## CACNA2D2 Calcium voltage-gated channel auxiliary subunit alpha2delta 2 in Macaca mulatta

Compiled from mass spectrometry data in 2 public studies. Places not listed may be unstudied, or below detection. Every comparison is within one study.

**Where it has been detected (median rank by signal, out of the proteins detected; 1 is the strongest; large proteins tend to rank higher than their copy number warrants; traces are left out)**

cerebrospinal fluid; #420 of 750 (1 study)
hypothalamus; #1300 of 6100 (1 study)
supramarginal gyrus; #2500 of 6200 (1 study)